== eif3a, Eukaryotic translation initiation factor 3 subunit A in Neurospora crassa [Q7RWT1] ==

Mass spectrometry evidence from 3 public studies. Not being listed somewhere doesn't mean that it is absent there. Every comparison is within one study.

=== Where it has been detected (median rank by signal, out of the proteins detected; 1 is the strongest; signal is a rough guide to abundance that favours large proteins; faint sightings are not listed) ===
  mycelium  rank 28 of 3600 (1 study)
  conidia  rank 51 of 3600 (1 study)
  cultured cells  rank 110 of 3200 (2 studies, 48 to 160)